## LPI 20:3

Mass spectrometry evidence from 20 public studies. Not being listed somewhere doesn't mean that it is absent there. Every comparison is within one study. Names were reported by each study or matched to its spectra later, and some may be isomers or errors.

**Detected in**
* liver (Mus musculus)	5 studies
* blood serum (Homo sapiens)	3 studies
* blood plasma (Homo sapiens)	2 studies
* Abram cells (Canis lupus familiaris)	1 study
* Angus cells (Canis lupus familiaris)	1 study
* Bliley cells (Canis lupus familiaris)	1 study
* CML10C2 cells (Canis lupus familiaris)	1 study
* CML6M cells (Canis lupus familiaris)	1 study
* CMT12 cells (Canis lupus familiaris)	1 study
* CMT27 cells (Canis lupus familiaris)	1 study
* CTAC cells (Canis lupus familiaris)	1 study
* D17 cells (Canis lupus familiaris)	1 study
* DH82 cells (Canis lupus familiaris)	1 study
* Den-HSA cells (Canis lupus familiaris)	1 study
* Gracie cells (Canis lupus familiaris)	1 study
* HMPOS cells (Canis lupus familiaris)	1 study
* Jones cells (Canis lupus familiaris)	1 study
* McKinley cells (Canis lupus familiaris)	1 study
* Moresco cells (Canis lupus familiaris)	1 study
* OS24 cells (Canis lupus familiaris)	1 study
* OSA8 cells (Canis lupus familiaris)	1 study
* PARKS cells (Canis lupus familiaris)	1 study
* SB cells (Canis lupus familiaris)	1 study
* STSA-1 cells (Canis lupus familiaris)	1 study
* Tyler1 cells (Canis lupus familiaris)	1 study
* Tyler2 cells (Canis lupus familiaris)	1 study
* Yamane cells (Canis lupus familiaris)	1 study
* whole body (Haemonchus contortus)	1 study
* HEK293 cells (Homo sapiens)	1 study
* brain organoids (Homo sapiens)	1 study
* A549 cells (Homo sapiens)	1 study
* A549 cells (Homo sapiens with Rickettsia parkeri)	1 study
* heart (Mus musculus)	1 study
* adrenal gland (Mus musculus)	1 study
* brown adipose tissue (Mus musculus)	1 study
* kidney (Mus musculus)	1 study
* epididymal adipose tissue (Mus musculus)	1 study
* cerebral cortex (Mus musculus)	1 study
* skeletal muscle (Mus musculus)	1 study
* cortical neurons (Mus musculus)	1 study
* Neuro2A cells (Mus musculus)	1 study
* inguinal adipose tissue (Mus musculus)	1 study
* perigonadal adipose tissue (Mus musculus)	1 study
* liver tumor (Mus musculus)	1 study

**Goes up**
* Fads2 knockout vs wild type [adrenal gland of 8-10 week old male C57BL/6J mice]: 12× (n=3)
* lauric acid-rich diet vs normal chow, both with vehicle [plasma of female mice with experimental autoimmune encephalomyelitis]: 7× (n=9)
* chronic 10% CCl4 vs olive oil control [liver of adult male mice]: 3.8× (n=6)
* acute 5% CCl4 vs olive oil control [liver of adult male mice]: 2.6× (n=6)

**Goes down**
* transverse aortic constriction vs sham, in Pla2g6 wild-type mice [hearts of adult male C57BL/6J mice]: 1.6× (n=4)
* Fads2 knockout vs wild type [kidney of 8-10 week old male C57BL/6J mice]: 3.2× (n=3)